Title: UPF0642 protein C32H8.05 (SPBC32H8.05), Schizosaccharomyces pombe

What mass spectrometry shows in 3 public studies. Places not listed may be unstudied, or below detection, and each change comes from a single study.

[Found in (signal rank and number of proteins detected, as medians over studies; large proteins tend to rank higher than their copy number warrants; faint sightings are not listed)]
cultured cells | no. 2100 of 3600 (1 study)

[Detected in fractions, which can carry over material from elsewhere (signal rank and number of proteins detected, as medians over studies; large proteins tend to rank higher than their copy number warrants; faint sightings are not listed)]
cultured cells, culture medium | no. 220 of 2800 (1 study)

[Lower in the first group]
phosphate-free medium for 4 h vs before starvation [Schizosaccharomyces pombe whole-cell lysates]: 3.1-fold
phosphate-free medium for 8 h vs before starvation [Schizosaccharomyces pombe whole-cell lysates]: 5.5-fold
phosphate-free medium for 12 h vs before starvation [Schizosaccharomyces pombe whole-cell lysates]: 6.5-fold
phosphate-free medium for 24 h vs before starvation [Schizosaccharomyces pombe whole-cell lysates]: 7.3-fold
phosphate starvation for 12 h vs phosphate-replete medium [culture medium of Schizosaccharomyces pombe cells grown in defined synthetic medium for 12 h]: 3.1-fold (n=3)